Title: Oryza sativa PETE, Plastocyanin, chloroplastic

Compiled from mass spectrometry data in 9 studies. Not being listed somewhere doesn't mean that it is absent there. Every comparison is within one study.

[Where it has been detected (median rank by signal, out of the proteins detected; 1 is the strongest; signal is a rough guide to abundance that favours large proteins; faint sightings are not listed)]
- leaf (Oryza sativa with Magnaporthe oryzae) [no. 23 of 2300 (1 study)]
- seedling [no. 40 of 4200 (1 study)]
- leaf [no. 61 of 2900 (7 studies, 8 to 500)]
- shoot (Oryza sativa with Rhizoctonia solani) [no. 130 of 4300 (1 study)]
- shoot [no. 130 of 4300 (1 study)]
- leaf (Oryza sativa with Schizotetranychus oryzae) [no. 140 of 510 (1 study)]

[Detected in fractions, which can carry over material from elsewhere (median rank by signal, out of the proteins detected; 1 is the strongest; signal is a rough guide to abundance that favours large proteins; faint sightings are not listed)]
- shoot, extracellular vesicles [no. 320 of 3900 (1 study)]
- shoot, extracellular vesicles (Oryza sativa with Rhizoctonia solani) [no. 370 of 3300 (1 study)]